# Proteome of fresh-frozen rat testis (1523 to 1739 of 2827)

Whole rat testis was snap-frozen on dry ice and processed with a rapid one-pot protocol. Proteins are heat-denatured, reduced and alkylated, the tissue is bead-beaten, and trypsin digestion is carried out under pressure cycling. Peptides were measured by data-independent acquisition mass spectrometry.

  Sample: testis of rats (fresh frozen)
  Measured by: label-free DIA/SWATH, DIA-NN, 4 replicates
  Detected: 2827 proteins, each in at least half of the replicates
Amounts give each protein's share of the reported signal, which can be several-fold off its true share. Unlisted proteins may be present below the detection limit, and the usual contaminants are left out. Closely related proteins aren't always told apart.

  Conserved oligomeric Golgi complex subunit 6 (Cog6)  48 ppm
  Dynamin-like GTPase OPA1, mitochondrial (Opa1)  48 ppm
  CAP-Gly domain-containing linker protein 1 (Clip1)  48 ppm
  Serpin H1 (Serpinh1)  48 ppm
  Adapter molecule crk (Crk)  48 ppm
  CD2-associated protein (Cd2ap)  48 ppm
  Cytochrome c oxidase subunit 7C, mitochondrial (Cox7c)  48 ppm
  Ataxin-3 (Atxn3)  48 ppm
  Translation initiation factor eIF2B subunit beta (Eif2b2)  48 ppm
  Synaptojanin-2-binding protein (Synj2bp)  48 ppm
  Zinc-alpha-2-glycoprotein (Azgp1)  48 ppm
  Sialate O-acetylesterase (Siae)  47 ppm
  Pirin (Pir)  47 ppm
  Diphosphoinositol polyphosphate phosphohydrolase 2 (Nudt4)  47 ppm
  Mitochondrial import receptor subunit TOM20 homolog (Tomm20)  47 ppm
  ATP-dependent 6-phosphofructokinase, muscle type (Pfkm)  47 ppm
  GTP-binding protein 1 (Gtpbp1)  47 ppm
  Glutathione reductase (Gsr)  47 ppm
  Calpain 11 (Capn11)  47 ppm
  F-actin-capping protein subunit alpha-3 (Capza3)  47 ppm
  Bis(5'-nucleosyl)-tetraphosphatase [asymmetrical] (Nudt2)  47 ppm
  Tektin-1 (Tekt1)  47 ppm
  Nicastrin (Ncstn)  47 ppm
  Adipocyte plasma membrane-associated protein (Apmap)  47 ppm
  Sorting nexin-5 (Snx5)  47 ppm
  Collagen alpha-1(V) chain (Col5a1)  47 ppm
  Propionyl-CoA carboxylase beta chain, mitochondrial (Pccb)  47 ppm
  Dynactin subunit 4 (Dctn4)  47 ppm
  Translation initiation factor eIF2B subunit gamma (Eif2b3)  46 ppm
  Tropomodulin-1 (Tmod1)  46 ppm
  Arginine-hydroxylase NDUFAF5, mitochondrial (Ndufaf5)  46 ppm, detected in 3 of 4
  Contactin-associated protein 1 (Cntnap1)  46 ppm, detected in 3 of 4
  Phospholysine phosphohistidine inorganic pyrophosphate phosphatase (Lhpp)  46 ppm
  Transferrin receptor protein 1 (Tfrc)  46 ppm
  Cilia- and flagella-associated protein 300 (Cfap300)  46 ppm
  Armadillo repeat-containing protein 10 (Armc10)  46 ppm
  Ena/VASP-like protein (Evl)  46 ppm
  GTPase KRas (Kras/Hras/Nras)  46 ppm
  Deubiquitinating protein VCPIP1 (Vcpip1)  46 ppm
  Dynein axonemal heavy chain 5 (Dnah5)  46 ppm
  Phosphatidylserine lipase ABHD16A (Abhd16a)  46 ppm
  Ras GTPase-activating protein 1 (Rasa1)  46 ppm
  ADP-ribosylation factor 6 (Arf6)  46 ppm
  Fibromodulin (Fmod)  45 ppm, detected in 3 of 4
  Ethanolamine-phosphate cytidylyltransferase (Pcyt2)  45 ppm
  Kynurenine--oxoglutarate transaminase 1 (Kyat1)  45 ppm
  Alpha-N-acetylgalactosaminidase (Naga)  45 ppm
  Diphosphomevalonate decarboxylase (Mvd)  45 ppm
  3-oxoacyl-[acyl-carrier-protein] reductase (Cbr4)  45 ppm
  Guanine nucleotide-binding protein subunit alpha-11 (Gna11)  45 ppm
  Selenocysteine lyase (Scly)  45 ppm, detected in 3 of 4
  Trafficking protein particle complex subunit 4 (Trappc4)  45 ppm
  Intraflagellar transport protein 46 homolog (Ift46)  45 ppm
  Uroporphyrinogen decarboxylase (Urod)  45 ppm
  Mitochondrial import inner membrane translocase subunit Tim9 (Timm9)  45 ppm
  Inositol hexakisphosphate and diphosphoinositol-pentakisphosphate kinase 1 (Ppip5k1)  45 ppm
  ADP-ribosylation factor 4 (Arf4/Arf5)  45 ppm
  Protein FAM24A (Fam24a)  45 ppm
  Rab3 GTPase-activating protein non-catalytic subunit (Rab3gap2)  44 ppm
  Fatty acid-binding protein, adipocyte (Fabp4)  44 ppm, detected in 3 of 4
  Protein NDRG1 (Ndrg1)  44 ppm
  Tyrosine-protein phosphatase non-receptor type 1 (Ptpn1)  44 ppm
  Beta-catenin-like protein 1 (Ctnnbl1)  44 ppm
  Annexin A4 (Anxa4)  44 ppm
  Intraflagellar transport protein 56 (Ift56)  44 ppm
  PRA1 family protein 3 (Arl6ip5)  44 ppm
  Protein PRRC1 (Prrc1)  44 ppm
  UDP-glucuronosyltransferase 2B1 (Ugt2b1)  44 ppm, detected in 3 of 4
  Eukaryotic translation initiation factor 2 subunit 3, X-linked (Eif2s3)  44 ppm
  ATP-binding cassette sub-family F member 3 (Abcf3)  44 ppm
  Sarcosine dehydrogenase, mitochondrial (Sardh)  44 ppm
  Hepatocyte growth factor-regulated tyrosine kinase substrate (Hgs)  44 ppm
  Synaptonemal complex protein 2 (Sycp2)  44 ppm
  Protein YIPF4 (Yipf4)  44 ppm
  F-box/WD repeat-containing protein 5 (Fbxw5)  44 ppm
  Ras-related protein Rab-10 (Rab10)  44 ppm
  Kidney mitochondrial carrier protein 1 (Slc25a30)  44 ppm
  Phosphatidylinositol-3-phosphatase SAC1 (Sacm1l)  44 ppm
  Neuroplastin (Nptn)  44 ppm
  Rab GTPase-binding effector protein 2 (Rabep2)  44 ppm
  Nucleolar and coiled-body phosphoprotein 1 (Nolc1)  43 ppm
  Ubiquitin-like-conjugating enzyme ATG3 (Atg3)  43 ppm
  Single-stranded DNA-binding protein, mitochondrial (Ssbp1)  43 ppm
  Synaptosomal-associated protein 29 (Snap29)  43 ppm
  Glutathione S-transferase theta-1 (Gstt1)  43 ppm
  Gamma-glutamylaminecyclotransferase (Ggact)  43 ppm
  Glutathione peroxidase 3 (Gpx3)  43 ppm
  Glycine amidinotransferase, mitochondrial (Gatm)  43 ppm
  Katanin p60 ATPase-containing subunit A-like 1 (Katnal1)  43 ppm
  Casein kinase II subunit alpha (Csnk2a1)  43 ppm
  Dynein axonemal heavy chain 12 (Dnah12)  43 ppm
  Translation initiation factor eIF2B subunit delta (Eif2b4)  43 ppm
  Protein Shroom2 (Shroom2)  43 ppm
  Sperm-associated antigen 1 (Spag1)  43 ppm
  UBX domain-containing protein 11 (Ubxn11)  43 ppm
  Serum paraoxonase/arylesterase 1 (Pon1)  43 ppm
  Ras-related protein Rap-2b (Rap2b)  43 ppm
  Serine protease inhibitor A3M (Serpina3m)  43 ppm
  Focal adhesion kinase 1 (Ptk2)  43 ppm
  Fibronectin type 3 and ankyrin repeat domains 1 protein (Fank1)  43 ppm
  Thioredoxin-related transmembrane protein 2 (Tmx2)  43 ppm
  Complement component C6 (C6)  43 ppm
  CD81 antigen (Cd81)  43 ppm
  EARP and GARP complex-interacting protein 1 (Eipr1)  42 ppm
  Heme oxygenase 1 (Hmox1)  42 ppm
  Collagen alpha-1(III) chain (Col3a1)  42 ppm
  Secernin-2 (Scrn2)  42 ppm
  Cytoplasmic dynein 2 light intermediate chain 1 (Dync2li1)  42 ppm
  RWD domain-containing protein 1 (Rwdd1)  42 ppm
  Synaptosomal-associated protein 23 (Snap23)  42 ppm
  Plastin-3 (Pls3)  42 ppm
  Succinyl-CoA:3-ketoacid coenzyme A transferase 1, mitochondrial (Oxct1)  42 ppm
  Large ribosomal subunit protein mL40 (Mrpl40)  42 ppm
  Tumor susceptibility gene 101 protein (Tsg101)  42 ppm
  Bridging integrator 2 (Bin2)  42 ppm
  JmjC domain-containing protein 8 (Jmjd8)  42 ppm
  SPRY domain-containing protein 4 (Spryd4)  42 ppm
  eIF-2-alpha kinase GCN2 (Eif2ak4)  42 ppm
  Serine/threonine-protein kinase 24 (Stk24)  42 ppm
  2-oxoadipate dehydrogenase complex component E1 (Dhtkd1)  42 ppm
  Mitochondrial pyruvate carrier 1 (Mpc1)  42 ppm
  Protein Red (Ik)  42 ppm
  Nuclear receptor subfamily 4 group A member 3 (Nr4a3)  42 ppm, detected in 3 of 4
  STE20-related kinase adapter protein alpha (Strada)  42 ppm
  Calcineurin subunit B type 2 (Ppp3r2)  42 ppm
  Guanine nucleotide-exchange factor SEC12 (Preb)  42 ppm
  CTP synthase 2 (Ctps2)  41 ppm
  Glutaminase kidney isoform, mitochondrial (Gls)  41 ppm
  Peflin (Pef1)  41 ppm
  45 kDa calcium-binding protein (Sdf4)  41 ppm
  Cholesterol transporter ABCA5 (Abca5)  41 ppm
  Calcium/calmodulin-dependent protein kinase type II subunit gamma (Camk2g)  41 ppm
  Cytosolic Fe-S cluster assembly factor NUBP2 (Nubp2)  41 ppm
  Trafficking protein particle complex subunit 1 (Trappc1)  41 ppm
  Thioredoxin domain-containing protein 9 (Txndc9)  41 ppm
  Sortilin (Sort1)  41 ppm
  Prenylcysteine oxidase 1 (Pcyox1)  41 ppm
  Xylulose kinase (Xylb)  41 ppm
  Disabled homolog 2 (Dab2)  41 ppm
  Chitinase domain-containing protein 1 (Chid1)  41 ppm
  Arf-GAP domain and FG repeat-containing protein 1 (Agfg1)  41 ppm
  Kinase D-interacting substrate of 220 kDa (Kidins220)  41 ppm
  Glia maturation factor gamma (Gmfg)  40 ppm
  NADH-cytochrome b5 reductase 2 (Cyb5r2)  40 ppm
  Oxygen-dependent coproporphyrinogen-III oxidase, mitochondrial (Cpox)  40 ppm
  Endothelial differentiation-related factor 1 (Edf1)  40 ppm
  Lanosterol 14-alpha demethylase (Cyp51a1)  40 ppm
  Syntaxin-17 (Stx17)  40 ppm
  Dehydrogenase/reductase SDR family member 4 (Dhrs4)  40 ppm
  Seipin (Bscl2)  40 ppm
  DDB1- and CUL4-associated factor 8 (Dcaf8)  40 ppm
  Sphingosine-1-phosphate lyase 1 (Sgpl1)  40 ppm
  ER membrane protein complex subunit 8 (Emc8)  40 ppm
  [Pyruvate dehydrogenase [acetyl-transferring]]-phosphatase 1, mitochondrial (Pdp1)  40 ppm
  Jupiter microtubule associated homolog 2 (Jpt2)  40 ppm
  Oxaloacetate tautomerase FAHD1, mitochondrial (Fahd1)  40 ppm
  Kinesin-like protein KIF2C (Kif2c)  40 ppm
  RAC-beta serine/threonine-protein kinase (Akt2)  39 ppm
  3-hydroxyisobutyryl-CoA hydrolase, mitochondrial (Hibch)  39 ppm
  Ectonucleoside triphosphate diphosphohydrolase 5 (Entpd5)  39 ppm
  CUGBP Elav-like family member 2 (Celf2)  39 ppm
  Squalene synthase (Fdft1)  39 ppm
  3 beta-hydroxysteroid dehydrogenase/Delta 5-->4-isomerase type 2 (Hsd3b)  39 ppm
  Dynein axonemal intermediate chain 2 (Dnai2)  39 ppm
  Large ribosomal subunit protein eL43 (Rpl37a)  39 ppm
  Citramalyl-CoA lyase, mitochondrial (Clybl)  39 ppm
  Coatomer subunit gamma-1 (Copg1)  39 ppm
  Ester hydrolase C11orf54 homolog (Q5U2Q3)  39 ppm
  Guanine nucleotide-binding protein G(z) subunit alpha (Gnaz)  39 ppm, detected in 3 of 4
  Alkaline phosphatase, tissue-nonspecific isozyme (Alpl)  39 ppm
  Structural maintenance of chromosomes protein 3 (Smc3)  39 ppm
  RNA polymerase II-associated protein 3 (Rpap3)  39 ppm
  Protein phosphatase 1 regulatory subunit 14A (Ppp1r14a)  39 ppm
  Apoptosis regulator BAX (Bax)  39 ppm
  Prostacyclin synthase (Ptgis)  39 ppm
  ADP-sugar pyrophosphatase (Nudt5)  39 ppm
  Protein NDRG2 (Ndrg2)  39 ppm
  mRNA export factor (Rae1)  38 ppm
  dCTP pyrophosphatase 1 (Dctpp1)  38 ppm
  MAGUK p55 subfamily member 2 (Mpp2)  38 ppm
  FAST kinase domain-containing protein 4 (Tbrg4)  38 ppm
  Arylsulfatase B (Arsb)  38 ppm
  N-acetyl-D-glucosamine kinase (Nagk)  38 ppm
  Protein FAM98A (Fam98a)  38 ppm
  Endothelin-converting enzyme 1 (Ece1)  38 ppm, detected in 2 of 4
  Intracellular hyaluronan-binding protein 4 (Habp4)  38 ppm
  Pyridoxal phosphate phosphatase PHOSPHO2 (Phospho2)  38 ppm
  Platelet-activating factor acetylhydrolase 2, cytoplasmic (Pafah2)  38 ppm
  Nucleolar protein 58 (Nop58)  38 ppm
  Proto-oncogene tyrosine-protein kinase Src (Src)  38 ppm
  Ribosyldihydronicotinamide dehydrogenase [quinone] (Nqo2)  38 ppm
  Mediator of DNA damage checkpoint protein 1 (Mdc1)  38 ppm
  Phosphatidylinositol-3,5-bisphosphate 3-phosphatase MTMR6 (Mtmr6)  38 ppm
  Peptidyl-prolyl cis-trans isomerase-like 3 (Ppil3)  37 ppm
  Methylglutaconyl-CoA hydratase, mitochondrial (Auh)  37 ppm
  2-oxoisovalerate dehydrogenase subunit alpha, mitochondrial (Bckdha)  37 ppm
  Zinc finger Ran-binding domain-containing protein 2 (Zranb2)  37 ppm
  Junctional adhesion molecule A (F11r)  37 ppm
  Ubiquitin carboxyl-terminal hydrolase 11 (Usp11)  37 ppm
  Echinoderm microtubule-associated protein-like 1 (Eml1)  37 ppm
  cAMP-responsive element modulator (Crem)  37 ppm
  Cation-dependent mannose-6-phosphate receptor (M6pr)  37 ppm
  Elongator complex protein 1 (Elp1)  37 ppm
  Disintegrin and metalloproteinase domain-containing protein 5 (Adam5)  37 ppm
  Inactive hydroxysteroid dehydrogenase-like protein 1 (Hsdl1)  37 ppm
  Leucine-rich repeat-containing protein 57 (Lrrc57)  37 ppm
  Ras association domain-containing protein 2 (Rassf2)  37 ppm
  F-box only protein 30 (Fbxo30)  37 ppm
  Histone acetyltransferase type B catalytic subunit (Hat1)  37 ppm
  Transcription initiation factor TFIID subunit 9 (Taf9)  37 ppm
  Arginase-2, mitochondrial (Arg2)  37 ppm
  ATP-dependent clpX-like chaperone, mitochondrial (Clpx)  37 ppm
  Oxidation resistance protein 1 (Oxr1)  37 ppm
  Outer kinetochore KNL1 complex subunit ZWINT (Zwint)  37 ppm
  Actin-like protein 6B (Actl6b)  37 ppm
  Phytanoyl-CoA dioxygenase, peroxisomal (Phyh)  37 ppm
  Rho GTPase-activating protein 17 (Arhgap17)  37 ppm